Left ventricle proteome of young male control C57BL/6JArc mice (1 to 325 of 5528)

This is the untreated control group of young male C57BL/6JArc mice from a study of chronic multi-drug treatment. The mice were four months old at the start and were followed for about ten weeks before the left ventricle was collected. Perfused, cryoground ventricular tissue was lysed in SDS and digested, and the peptides were quantified by label-free data-independent acquisition.

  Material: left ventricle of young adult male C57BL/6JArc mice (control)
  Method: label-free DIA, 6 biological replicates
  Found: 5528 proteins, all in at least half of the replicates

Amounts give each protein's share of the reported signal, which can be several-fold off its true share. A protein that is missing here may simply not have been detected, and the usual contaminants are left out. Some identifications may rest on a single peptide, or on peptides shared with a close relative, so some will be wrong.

  Myh6 (Myosin-6) [Q02566]	2.6%
  Atp5f1b (ATP synthase F(1) complex catalytic subunit beta, mitochondrial) [P56480]	1.9%
  Myl3 (Myosin light chain 3) [P09542]	1.3%
  Aco2 (Aconitate hydratase, mitochondrial) [Q99KI0]	1.2%
  Atp5f1a (ATP synthase F(1) complex subunit alpha, mitochondrial) [Q03265]	1.2%
  Mdh2 (Malate dehydrogenase, mitochondrial) [P08249]	1.2%
  Acta1 (Actin, alpha skeletal muscle) [P68134]	1.1%
  Cs (Citrate synthase, mitochondrial) [Q9CZU6]	1.1%
  Acaa2 (3-ketoacyl-CoA thiolase, mitochondrial) [Q8BWT1]	1.1%
  Mdh1 (Malate dehydrogenase, cytoplasmic) [P14152]	1.1%
  Slc25a4 (ADP/ATP translocase 1) [P48962]	1%
  Ckmt2 (Creatine kinase S-type, mitochondrial) [Q6P8J7]	1%
  Cox4i1 (Cytochrome c oxidase subunit 4 isoform 1, mitochondrial) [P19783]	1%
  Hadhb (Trifunctional enzyme subunit beta, mitochondrial) [Q99JY0]	1%
  Myl2 (Myosin regulatory light chain 2, ventricular/cardiac muscle isoform) [P51667]	1%
  Mybpc3 (Myosin-binding protein C, cardiac-type) [O70468]	0.86%
  Acadm (Medium-chain specific acyl-CoA dehydrogenase, mitochondrial) [P45952]	0.82%
  Atp2a2 (Sarcoplasmic/endoplasmic reticulum calcium ATPase 2) [O55143]	0.79%
  Ndufa4 (Cytochrome c oxidase subunit NDUFA4) [Q62425]	0.7%
  Tnnt2 (Troponin T, cardiac muscle) [P50752]	0.7%
  Acadl (Long-chain specific acyl-CoA dehydrogenase, mitochondrial) [P51174]	0.67%
  Hba (Hemoglobin subunit alpha) [P01942]	0.66%
  Hbb-b1 (Hemoglobin subunit beta-1) [P02088]	0.65%
  Tpm1 (Tropomyosin alpha-1 chain) [P58771]	0.62%
  Got2 (Aspartate aminotransferase, mitochondrial) [P05202]	0.62%
  Uqcrfs1 (Cytochrome b-c1 complex subunit Rieske, mitochondrial) [Q9CR68]	0.6%
  Etfb (Electron transfer flavoprotein subunit beta) [Q9DCW4]	0.59%
  Mtco2 (Cytochrome c oxidase subunit 2) [P00405]	0.58%
  Ldhb (L-lactate dehydrogenase B chain) [P16125]	0.56%
  Idh2 (Isocitrate dehydrogenase [NADP], mitochondrial) [P54071]	0.53%
  Slc25a3 (Solute carrier family 25 member 3) [Q8VEM8]	0.52%
  Uqcrc2 (Cytochrome b-c1 complex subunit 2, mitochondrial) [Q9DB77]	0.52%
  Atp5pb (ATP synthase peripheral stalk subunit b, mitochondrial) [Q9CQQ7]	0.52%
  Actn2 (Alpha-actinin-2) [Q9JI91]	0.51%
  Pdhb (Pyruvate dehydrogenase E1 component subunit beta, mitochondrial) [Q9D051]	0.51%
  Atp5po (ATP synthase peripheral stalk subunit OSCP, mitochondrial) [Q9DB20]	0.5%
  Ndufs1 (NADH-ubiquinone oxidoreductase 75 kDa subunit, mitochondrial) [Q91VD9]	0.5%
  Eef1a2 (Elongation factor 1-alpha 2) [P62631]	0.5%
  Mb (Myoglobin) [P04247]	0.5%
  Hadha (Trifunctional enzyme subunit alpha, mitochondrial) [Q8BMS1]	0.5%
  Vdac1 (Non-selective voltage-gated ion channel VDAC1) [Q60932]	0.48%
  Hadh (Hydroxyacyl-coenzyme A dehydrogenase, mitochondrial) [Q61425]	0.48%
  Cox5b (Cytochrome c oxidase subunit 5B, mitochondrial) [P19536]	0.47%
  Cox7a1 (Cytochrome c oxidase subunit 7A1, mitochondrial) [P56392]	0.46%
  Ogdh (2-oxoglutarate dehydrogenase complex component E1) [Q60597]	0.45%
  Etfa (Electron transfer flavoprotein subunit alpha, mitochondrial) [Q99LC5]	0.45%
  Cryab (Alpha-crystallin B chain) [P23927]	0.45%
  Srl (Sarcalumenin) [Q7TQ48]	0.45%
  Aldoa (Fructose-bisphosphate aldolase A) [P05064]	0.45%
  Ckm (Creatine kinase M-type) [P07310]	0.44%
  Sdha (Succinate dehydrogenase [ubiquinone] flavoprotein subunit, mitochondrial) [Q8K2B3]	0.44%
  Atp5pd (ATP synthase peripheral stalk subunit d, mitochondrial) [Q9DCX2]	0.44%
  Atp5f1c (ATP synthase F(1) complex subunit gamma, mitochondrial) [Q91VR2]	0.43%
  Got1 (Aspartate aminotransferase, cytoplasmic) [P05201]	0.43%
  Gapdh (Glyceraldehyde-3-phosphate dehydrogenase) [P16858]	0.42%
  Des (Desmin) [P31001]	0.41%
  Fabp3 (Fatty acid-binding protein, heart) [P11404]	0.41%
  Eno3 (Beta-enolase) [P21550]	0.41%
  Myh3 (Myosin-3) [P13541]	0.41%
  Uqcrc1 (Cytochrome b-c1 complex subunit 1, mitochondrial) [Q9CZ13]	0.4%
  Pdha1 (Pyruvate dehydrogenase E1 component subunit alpha, somatic form, mitochondrial) [P35486]	0.4%
  Fabp4 (Fatty acid-binding protein, adipocyte) [P04117]	0.39%
  Sod2 (Superoxide dismutase [Mn], mitochondrial) [P09671]	0.39%
  Atp5mg (ATP synthase F(0) complex subunit g, mitochondrial) [Q9CPQ8]	0.39%
  Ndufs2 (NADH dehydrogenase [ubiquinone] iron-sulfur protein 2, mitochondrial) [Q91WD5]	0.38%
  Cox6b1 (Cytochrome c oxidase subunit 6B1) [P56391]	0.37%
  Pgam2 (Phosphoglycerate mutase 2) [O70250]	0.37%
  Slc25a11 (Mitochondrial 2-oxoglutarate/malate carrier protein) [Q9CR62]	0.36%
  Ldb3 (LIM domain-binding protein 3) [Q9JKS4]	0.35%
  Uroc1 (Urocanate hydratase) [Q8VC12]	0.35%, found in 5 of 6
  Idh3a (Isocitrate dehydrogenase [NAD] subunit alpha, mitochondrial) [Q9D6R2]	0.34%
  Cox6c (Cytochrome c oxidase subunit 6C) [Q9CPQ1]	0.34%
  Pkm (Pyruvate kinase PKM) [P52480]	0.34%
  Suclg1 (Succinate--CoA ligase [ADP/GDP-forming] subunit alpha, mitochondrial) [Q9WUM5]	0.33%
  Dlat (Dihydrolipoyllysine-residue acetyltransferase component of pyruvate dehydrogenase complex, mitochondrial) [Q8BMF4]	0.33%
  Uqcrq (Cytochrome b-c1 complex subunit 8) [Q9CQ69]	0.33%
  Atp5me (ATP synthase F(0) complex subunit e, mitochondrial) [Q06185]	0.33%
  Vdac2 (Non-selective voltage-gated ion channel VDAC2) [Q60930]	0.33%
  Sucla2 (Succinate--CoA ligase [ADP-forming] subunit beta, mitochondrial) [Q9Z2I9]	0.32%
  Decr1 (2,4-dienoyl-CoA reductase [(3E)-enoyl-CoA-producing], mitochondrial) [Q9CQ62]	0.32%
  Etfdh (Electron transfer flavoprotein-ubiquinone oxidoreductase, mitochondrial) [Q921G7]	0.32%
  Nipsnap2 (Protein NipSnap homolog 2) [O55126]	0.32%
  Acat1 (Acetyl-CoA acetyltransferase, mitochondrial) [Q8QZT1]	0.32%
  Ndufs8 (NADH dehydrogenase [ubiquinone] iron-sulfur protein 8, mitochondrial) [Q8K3J1]	0.32%
  Atp1b1 (Sodium/potassium-transporting ATPase subunit beta-1) [P14094]	0.31%
  Dlst (Dihydrolipoyllysine-residue succinyltransferase component of 2-oxoglutarate dehydrogenase complex, mitochondrial) [Q9D2G2]	0.3%
  H2ax (Histone H2AX) [P27661]	0.3%
  H2bc9/H2bc4 (Histone H2B type 1-H) [Q64478]	0.29%
  Fh (Fumarate hydratase, mitochondrial) [P97807]	0.29%
  Ndufb10 (NADH dehydrogenase [ubiquinone] 1 beta subcomplex subunit 10) [Q9DCS9]	0.29%
  Ldha (L-lactate dehydrogenase A chain) [P06151]	0.28%
  Cyc1 (Cytochrome c1, heme protein, mitochondrial) [Q9D0M3]	0.28%
  Uqcrb (Cytochrome b-c1 complex subunit 7) [Q9D855]	0.28%
  Ndufa2 (NADH dehydrogenase [ubiquinone] 1 alpha subcomplex subunit 2) [Q9CQ75]	0.28%
  Acadvl (Very long-chain specific acyl-CoA dehydrogenase, mitochondrial) [P50544]	0.28%
  Prdx5 (Peroxiredoxin-5, mitochondrial) [P99029]	0.28%
  Dld (Dihydrolipoyl dehydrogenase, mitochondrial) [O08749]	0.28%
  Pygm (Glycogen phosphorylase, muscle form) [Q9WUB3]	0.27%
  Oxct1 (Succinyl-CoA:3-ketoacid coenzyme A transferase 1, mitochondrial) [Q9D0K2]	0.27%
  Tnnc1 (Troponin C, slow skeletal and cardiac muscles) [P19123]	0.26%
  H4c1 (Histone H4) [P62806]	0.26%
  Ndufv1 (NADH dehydrogenase [ubiquinone] flavoprotein 1, mitochondrial) [Q91YT0]	0.26%
  Sdhb (Succinate dehydrogenase [ubiquinone] iron-sulfur subunit, mitochondrial) [Q9CQA3]	0.25%
  Ttn (Titin) [A2ASS6]	0.25%
  Tuba4a (Tubulin alpha-4A chain) [P68368]	0.25%
  Acot13 (Acyl-coenzyme A thioesterase 13) [Q9CQR4]	0.24%
  Ndufb8 (NADH dehydrogenase [ubiquinone] 1 beta subcomplex subunit 8, mitochondrial) [Q9D6J5]	0.24%
  Tnni3 (Troponin I, cardiac muscle) [P48787]	0.24%
  H1-2 (Histone H1.2) [P15864]	0.24%
  Myh4 (Myosin-4) [Q5SX39]	0.24%
  Eci1 (Enoyl-CoA delta isomerase 1, mitochondrial) [P42125]	0.24%
  Acads (Short-chain specific acyl-CoA dehydrogenase, mitochondrial) [Q07417]	0.23%
  Ndufv2 (NADH dehydrogenase [ubiquinone] flavoprotein 2, mitochondrial) [Q9D6J6]	0.23%
  Nme2 (Nucleoside diphosphate kinase B) [Q01768]	0.23%
  Uqcr10 (Cytochrome b-c1 complex subunit 9) [Q8R1I1]	0.23%
  Ndufa7 (NADH dehydrogenase [ubiquinone] 1 alpha subcomplex subunit 7) [Q9Z1P6]	0.23%
  Hspa8 (Heat shock cognate 71 kDa protein) [P63017]	0.22%
  Tubb4b (Tubulin beta-4B chain) [P68372]	0.22%
  H3-5/H3-3a (Histone H3.3C) [P02301]	0.22%
  Hspd1 (60 kDa heat shock protein, mitochondrial) [P63038]	0.22%
  Csrp3 (Cysteine and glycine-rich protein 3) [P50462]	0.21%
  Rps27a (Ubiquitin-ribosomal protein eS31 fusion protein) [P62983]	0.21%
  Atp5f1e (ATP synthase F(1) complex subunit epsilon, mitochondrial) [P56382]	0.21%
  Gatad1 (GATA zinc finger domain-containing protein 1) [Q920S3]	0.21%
  Hspa9 (Stress-70 protein, mitochondrial) [P38647]	0.2%
  Tpi1 (Triosephosphate isomerase) [P17751]	0.2%
  Ivd (Isovaleryl-CoA dehydrogenase, mitochondrial) [Q9JHI5]	0.2%
  Mtatp8 (ATP synthase F(0) complex subunit 8) [P03930]	0.19%
  Ndufs4 (NADH dehydrogenase [ubiquinone] iron-sulfur protein 4, mitochondrial) [Q9CXZ1]	0.19%
  Ndufa10 (NADH dehydrogenase [ubiquinone] 1 alpha subcomplex subunit 10, mitochondrial) [Q99LC3]	0.19%
  Apoa1 (Apolipoprotein A-I) [Q00623]	0.19%
  Echs1 (Enoyl-CoA hydratase, mitochondrial) [Q8BH95]	0.18%
  Ech1 (Delta(3,5)-Delta(2,4)-dienoyl-CoA isomerase, mitochondrial) [O35459]	0.18%
  Myom1 (Myomesin-1) [Q62234]	0.18%
  Ndufb5 (NADH dehydrogenase [ubiquinone] 1 beta subcomplex subunit 5, mitochondrial) [Q9CQH3]	0.18%
  H1-4 (Histone H1.4) [P43274]	0.18%
  Cycs (Cytochrome c, somatic) [P62897]	0.18%
  Acsl1 (Long-chain-fatty-acid--CoA ligase 1) [P41216]	0.18%
  Hspe1 (10 kDa heat shock protein, mitochondrial) [Q64433]	0.18%
  Immt (MICOS complex subunit Mic60) [Q8CAQ8]	0.18%
  Ndufa3 (NADH dehydrogenase [ubiquinone] 1 alpha subcomplex subunit 3) [Q9CQ91]	0.18%
  Cpt1b (Carnitine O-palmitoyltransferase 1, muscle isoform) [Q924X2]	0.17%
  Ndufa9 (NADH dehydrogenase [ubiquinone] 1 alpha subcomplex subunit 9, mitochondrial) [Q9DC69]	0.17%
  Pln (Phospholamban) [P61014]	0.17%
  Tufm (Elongation factor Tu, mitochondrial) [Q8BFR5]	0.17%
  Ndufa12 (NADH dehydrogenase [ubiquinone] 1 alpha subcomplex subunit 12) [Q7TMF3]	0.17%
  Crip2 (Cysteine-rich protein 2) [Q9DCT8]	0.16%
  Sod1 (Superoxide dismutase [Cu-Zn]) [P08228]	0.16%
  Gatd3 (Glutamine amidotransferase-like class 1 domain-containing protein 3, mitochondrial) [Q9D172]	0.16%
  Ndufb3 (NADH dehydrogenase [ubiquinone] 1 beta subcomplex subunit 3) [Q9CQZ6]	0.16%
  Prdx1 (Peroxiredoxin-1) [P35700]	0.16%
  Slc25a5 (ADP/ATP translocase 2) [P51881]	0.16%
  Slc25a12 (Electrogenic aspartate/glutamate antiporter SLC25A12, mitochondrial) [Q8BH59]	0.15%
  Serpina1d (Alpha-1-antitrypsin 1-4) [Q00897]	0.15%
  Ndufb11 (NADH dehydrogenase [ubiquinone] 1 beta subcomplex subunit 11, mitochondrial) [O09111]	0.15%
  Ak1 (Adenylate kinase isoenzyme 1) [Q9R0Y5]	0.15%
  Ndufc2 (NADH dehydrogenase [ubiquinone] 1 subunit C2) [Q9CQ54]	0.15%
  Cox5a (Cytochrome c oxidase subunit 5A, mitochondrial) [P12787]	0.15%
  Myl6 (Myosin light polypeptide 6) [Q60605]	0.14%
  Ndufs3 (NADH dehydrogenase [ubiquinone] iron-sulfur protein 3, mitochondrial) [Q9DCT2]	0.14%
  Hsp90ab1 (Heat shock protein HSP 90-beta) [P11499]	0.14%
  Acot2 (Acyl-coenzyme A thioesterase 2, mitochondrial) [Q9QYR9]	0.14%
  Atp1a1 (Sodium/potassium-transporting ATPase subunit alpha-1) [Q8VDN2]	0.14%
  Cox7b (Cytochrome c oxidase subunit 7B, mitochondrial) [P56393]	0.14%
  Pebp1 (Phosphatidylethanolamine-binding protein 1) [P70296]	0.14%
  Pgk1 (Phosphoglycerate kinase 1) [P09411]	0.14%
  Myoz2 (Myozenin-2) [Q9JJW5]	0.14%
  Vdac3 (Non-selective voltage-gated ion channel VDAC3) [Q60931]	0.14%
  Gstm1 (Glutathione S-transferase Mu 1) [P10649]	0.14%
  Gpi (Glucose-6-phosphate isomerase) [P06745]	0.14%
  Pdlim5 (PDZ and LIM domain protein 5) [Q8CI51]	0.14%
  Mpc2 (Mitochondrial pyruvate carrier 2) [Q9D023]	0.14%
  Idh3g (Isocitrate dehydrogenase [NAD] subunit gamma 1, mitochondrial) [P70404]	0.14%
  Aldh6a1 (Methylmalonate-semialdehyde/malonate-semialdehyde dehydrogenase [acylating], mitochondrial) [Q9EQ20]	0.14%
  Prdx3 (Thioredoxin-dependent peroxide reductase, mitochondrial) [P20108]	0.13%
  Trap1 (Heat shock protein 75 kDa, mitochondrial) [Q9CQN1]	0.13%
  Akr1b1 (Aldo-keto reductase family 1 member B1) [P45376]	0.13%
  Ndufb2 (NADH dehydrogenase [ubiquinone] 1 beta subcomplex subunit 2, mitochondrial) [Q9CPU2]	0.13%
  Mif (Macrophage migration inhibitory factor) [P34884]	0.13%
  Ndufb4 (NADH dehydrogenase [ubiquinone] 1 beta subcomplex subunit 4) [Q9CQC7]	0.13%
  Ppia (Peptidyl-prolyl cis-trans isomerase A) [P17742]	0.12%
  Cpt2 (Carnitine O-palmitoyltransferase 2, mitochondrial) [P52825]	0.12%
  Hspb6 (Heat shock protein beta-6) [Q5EBG6]	0.12%
  Slc25a20 (Mitochondrial carnitine/acylcarnitine carrier protein) [Q9Z2Z6]	0.12%
  Ndufs7 (NADH dehydrogenase [ubiquinone] iron-sulfur protein 7, mitochondrial) [Q9DC70]	0.12%
  Cd36 (Platelet glycoprotein 4) [Q08857]	0.12%
  Actb/Actg1 (Actin, cytoplasmic 1) [P60710]	0.12%
  Hsd17b10 (3-hydroxyacyl-CoA dehydrogenase type-2) [O08756]	0.11%
  Auh (Methylglutaconyl-CoA hydratase, mitochondrial) [Q9JLZ3]	0.11%
  Prdx2 (Peroxiredoxin-2) [Q61171]	0.11%
  Ndufa13 (NADH dehydrogenase [ubiquinone] 1 alpha subcomplex subunit 13) [Q9ERS2]	0.11%
  Ndrg2 (Protein NDRG2) [Q9QYG0]	0.11%
  Apoo (MICOS complex subunit Mic26) [Q9DCZ4]	0.11%
  Ndufb6 (NADH dehydrogenase [ubiquinone] 1 beta subcomplex subunit 6) [Q3UIU2]	0.11%
  Bcat2 (Branched-chain-amino-acid aminotransferase, mitochondrial) [O35855]	0.11%
  Casq2 (Calsequestrin-2) [O09161]	0.11%
  Ndufb7 (NADH dehydrogenase [ubiquinone] 1 beta subcomplex subunit 7) [Q9CR61]	0.11%
  Phb1 (Prohibitin 1) [P67778]	0.1%
  Tf (Serotransferrin) [Q921I1]	0.1%
  Ndufa8 (NADH dehydrogenase [ubiquinone] 1 alpha subcomplex subunit 8) [Q9DCJ5]	0.1%
  Coq9 (Ubiquinone biosynthesis protein COQ9, mitochondrial) [Q8K1Z0]	0.1%
  Chchd3 (MICOS complex subunit Mic19) [Q9CRB9]	0.1%
  Mpc1 (Mitochondrial pyruvate carrier 1) [P63030]	0.097%
  Macrod1 (ADP-ribose glycohydrolase MACROD1) [Q922B1]	0.096%
  Eno1 (Alpha-enolase) [P17182]	0.096%
  Hspb1 (Heat shock protein beta-1) [P14602]	0.094%
  Pfkm (ATP-dependent 6-phosphofructokinase, muscle type) [P47857]	0.093%
  Acss1 (Acetyl-coenzyme A synthetase 2-like, mitochondrial) [Q99NB1]	0.092%
  Ndufb1 (NADH dehydrogenase [ubiquinone] 1 beta subcomplex subunit 1) [P0DN34]	0.091%
  Ndufa5 (NADH dehydrogenase [ubiquinone] 1 alpha subcomplex subunit 5) [Q9CPP6]	0.091%
  Bdh1 (D-beta-hydroxybutyrate dehydrogenase, mitochondrial) [Q80XN0]	0.09%
  Ppif (Peptidyl-prolyl cis-trans isomerase F, mitochondrial) [Q99KR7]	0.09%
  Park7 (Parkinson disease protein 7 homolog) [Q99LX0]	0.09%
  Cisd1 (CDGSH iron-sulfur domain-containing protein 1) [Q91WS0]	0.089%
  Eef2 (Elongation factor 2) [P58252]	0.089%
  Pygb (Glycogen phosphorylase, brain form) [Q8CI94]	0.089%
  Hint1 (Adenosine 5'-monophosphoramidase HINT1) [P70349]	0.087%
  Ndufb9 (NADH dehydrogenase [ubiquinone] 1 beta subcomplex subunit 9) [Q9CQJ8]	0.087%
  Cilk1 (Serine/threonine-protein kinase ICK) [Q9JKV2]	0.087%
  Samm50 (Sorting and assembly machinery component 50 homolog) [Q8BGH2]	0.086%
  Mtfp1 (Mitochondrial fission process protein 1) [Q9CRB8]	0.086%
  Fxyd1 (Phospholemman) [Q9Z239]	0.083%
  Ces1d (Carboxylesterase 1D) [Q8VCT4]	0.083%
  Aldh2 (Aldehyde dehydrogenase, mitochondrial) [P47738]	0.081%
  Aifm1 (Apoptosis-inducing factor 1, mitochondrial) [Q9Z0X1]	0.08%
  Adprhl1 (Inactive ADP-ribosyltransferase ARH2) [Q8BGK2]	0.08%
  Ndufs6 (NADH dehydrogenase [ubiquinone] iron-sulfur protein 6, mitochondrial) [P52503]	0.079%
  Cox6a2 (Cytochrome c oxidase subunit 6A2, mitochondrial) [P43023]	0.079%
  Phb2 (Prohibitin-2) [O35129]	0.078%
  Crat (Carnitine O-acetyltransferase) [P47934]	0.078%
  Ywhae (14-3-3 protein epsilon) [P62259]	0.077%
  Gstk1 (Glutathione S-transferase kappa 1) [Q9DCM2]	0.076%
  Fhl2 (Four and a half LIM domains protein 2) [O70433]	0.075%
  Bsg (Basigin) [P18572]	0.075%
  Acad10 (Acyl-CoA dehydrogenase family member 10) [Q8K370]	0.074%
  Pgm1 (Phosphoglucomutase-1) [Q9D0F9]	0.074%
  Ndufa6 (NADH dehydrogenase [ubiquinone] 1 alpha subcomplex subunit 6) [Q9CQZ5]	0.074%
  Ndufv3 (NADH dehydrogenase [ubiquinone] flavoprotein 3, mitochondrial) [Q8BK30]	0.073%
  Txn (Thioredoxin) [P10639]	0.073%
  Ephx2 (Bifunctional epoxide hydrolase 2) [P34914]	0.073%
  Ndufs5 (NADH dehydrogenase [ubiquinone] iron-sulfur protein 5) [Q99LY9]	0.071%
  Cfl2 (Cofilin-2) [P45591]	0.071%
  Vim (Vimentin) [P20152]	0.071%
  Prdx6 (Peroxiredoxin-6) [O08709]	0.071%
  Ywhag (14-3-3 protein gamma) [P61982]	0.069%
  Sdhc (Succinate dehydrogenase cytochrome b560 subunit, mitochondrial) [Q9CZB0]	0.068%
  Pcca (Propionyl-CoA carboxylase alpha chain, mitochondrial) [Q91ZA3]	0.068%
  Atp5if1 (ATPase inhibitor, mitochondrial) [O35143]	0.068%
  Rab10 (Ras-related protein Rab-10) [P61027]	0.067%
  Coq8a (Atypical kinase COQ8A, mitochondrial) [Q60936]	0.067%
  Oat (Ornithine aminotransferase, mitochondrial) [P29758]	0.065%
  Prdx4 (Peroxiredoxin-4) [O08807]	0.065%
  Ctsd (Cathepsin D) [P18242]	0.064%
  Smyd1 (Histone-lysine N-methyltransferase Smyd1) [P97443]	0.063%
  Tgm2 (Protein-glutamine gamma-glutamyltransferase 2) [P21981]	0.063%
  H1-0 (Histone H1.0) [P10922]	0.063%
  Vwa8 (von Willebrand factor A domain-containing protein 8) [Q8CC88]	0.063%
  Fth1 (Ferritin heavy chain) [P09528]	0.063%
  Mtnd4 (NADH-ubiquinone oxidoreductase chain 4) [P03911]	0.063%
  Ddt (D-dopachrome decarboxylase) [O35215]	0.062%
  Uqcrh (Cytochrome b-c1 complex subunit 6, mitochondrial) [P99028]	0.062%
  Gstp1 (Glutathione S-transferase P 1) [P19157]	0.061%
  Hspa5 (Endoplasmic reticulum chaperone BiP) [P20029]	0.06%
  Nebl (LIM zinc-binding domain-containing Nebulette) [Q9DC07]	0.059%
  Ttr (Transthyretin) [P07309]	0.059%
  Aldh4a1 (Delta-1-pyrroline-5-carboxylate dehydrogenase, mitochondrial) [Q8CHT0]	0.058%
  Hnrnpa2b1 (Heterogeneous nuclear ribonucleoproteins A2/B1) [O88569]	0.058%
  Serpina3k (Serine protease inhibitor A3K) [P07759]	0.057%
  Hibadh (3-hydroxyisobutyrate dehydrogenase, mitochondrial) [Q99L13]	0.055%
  Atp5mf (ATP synthase F(0) complex subunit f, mitochondrial) [P56135]	0.055%
  Romo1 (Reactive oxygen species modulator 1) [P60603]	0.055%
  Vcl (Vinculin) [Q64727]	0.055%
  Gnai2 (Guanine nucleotide-binding protein G(i) subunit alpha-2) [P08752]	0.055%
  Ywhaz (14-3-3 protein zeta/delta) [P63101]	0.054%
  Pdhx (Pyruvate dehydrogenase protein X component, mitochondrial) [Q8BKZ9]	0.054%
  Selenbp1 (Methanethiol oxidase) [P17563]	0.054%
  Cavin1 (Caveolae-associated protein 1) [O54724]	0.053%
  Atp5f1d (ATP synthase F(1) complex subunit delta, mitochondrial) [Q9D3D9]	0.052%
  Arhgdia (Rho GDP-dissociation inhibitor 1) [Q99PT1]	0.052%
  Gsta4 (Glutathione S-transferase A4) [P24472]	0.052%
  Rab15 (Ras-related protein Rab-15) [Q8K386]	0.052%
  Gstm2 (Glutathione S-transferase Mu 2) [P15626]	0.052%
  Anxa6 (Annexin A6) [P14824]	0.051%
  Hsdl2 (Hydroxysteroid dehydrogenase-like protein 2) [Q2TPA8]	0.051%
  Pccb (Propionyl-CoA carboxylase beta chain, mitochondrial) [Q99MN9]	0.051%
  Fkbp1a (Peptidyl-prolyl cis-trans isomerase FKBP1A) [P26883]	0.051%
  Obscn (Obscurin) [A2AAJ9]	0.05%
  Dhrs4 (Dehydrogenase/reductase SDR family member 4) [Q99LB2]	0.05%
  Abcb6 (ATP-binding cassette sub-family B member 6) [Q9DC29]	0.05%
  Acyp2 (Acylphosphatase-2) [P56375]	0.05%
  Apool (MICOS complex subunit Mic27) [Q78IK4]	0.05%
  Slc25a13 (Electrogenic aspartate/glutamate antiporter SLC25A13, mitochondrial) [Q9QXX4]	0.049%
  Vcp (Transitional endoplasmic reticulum ATPase) [Q01853]	0.049%
  C1qbp (Complement component 1 Q subcomponent-binding protein, mitochondrial) [O35658]	0.048%
  Atp5mc1 (ATP synthase F(0) complex subunit C1, mitochondrial) [Q9CR84]	0.047%
  Lonp1 (Lon protease homolog, mitochondrial) [Q8CGK3]	0.047%
  mt-Nd3 (NADH-ubiquinone oxidoreductase chain 3) [P03899]	0.047%
  Hibch (3-hydroxyisobutyryl-CoA hydrolase, mitochondrial) [Q8QZS1]	0.046%
  Ywhah (14-3-3 protein eta) [P68510]	0.045%
  Ppp2ca (Serine/threonine-protein phosphatase 2A catalytic subunit alpha isoform) [P63330]	0.045%
  Lgals1 (Galectin-1) [P16045]	0.045%
  Gsto1 (Glutathione S-transferase omega-1) [O09131]	0.045%
  Adipoq (Adiponectin) [Q60994]	0.045%
  Bag3 (BAG family molecular chaperone regulator 3) [Q9JLV1]	0.045%
  Acadsb (Short/branched chain specific acyl-CoA dehydrogenase, mitochondrial) [Q9DBL1]	0.045%
  Hsp90aa1 (Heat shock protein HSP 90-alpha) [P07901]	0.044%
  Capza2 (F-actin-capping protein subunit alpha-2) [P47754]	0.044%
  Mgst3 (Glutathione S-transferase 3, mitochondrial) [Q9CPU4]	0.044%
  Naxe (NAD(P)H-hydrate epimerase) [Q8K4Z3]	0.044%
  Ca2 (Carbonic anhydrase 2) [P00920]	0.043%
  Mccc1 (Methylcrotonoyl-CoA carboxylase subunit alpha, mitochondrial) [Q99MR8]	0.043%
  Micos13 (MICOS complex subunit MIC13) [Q8R404]	0.043%
  Atp5mk (ATP synthase F(0) complex subunit k, mitochondrial) [Q78IK2]	0.043%
  Sepsecs (O-phosphoseryl-tRNA(Sec) selenium transferase) [Q6P6M7]	0.043%
  Aqp1 (Aquaporin-1) [Q02013]	0.043%
  Rmdn1 (Regulator of microtubule dynamics protein 1) [Q9DCV4]	0.043%
  Anxa5 (Annexin A5) [P48036]	0.042%
  Mccc2 (Methylcrotonoyl-CoA carboxylase beta chain, mitochondrial) [Q3ULD5]	0.042%
  Mtnd1 (NADH-ubiquinone oxidoreductase chain 1) [P03888]	0.042%
  Mtch2 (Mitochondrial carrier homolog 2) [Q791V5]	0.041%
  Cav1 (Caveolin-1) [P49817]	0.041%
  Flnc (Filamin-C) [Q8VHX6]	0.041%
  Ugp2 (UTP--glucose-1-phosphate uridylyltransferase) [Q91ZJ5]	0.04%
  Clybl (Citramalyl-CoA lyase, mitochondrial) [Q8R4N0]	0.04%
  Nampt (Nicotinamide phosphoribosyltransferase) [Q99KQ4]	0.04%

Sarcomeric proteins lead the list, with cardiac myosin heavy chain Myh6 first, alongside myosin light chains and cardiac troponin T. Mitochondrial enzymes follow, including ATP synthase subunits, aconitase, citrate synthase and beta-oxidation enzymes, together with the phosphocreatine shuttle enzymes Ckmt2 and Ckm. Haemoglobin reflects residual blood in the tissue.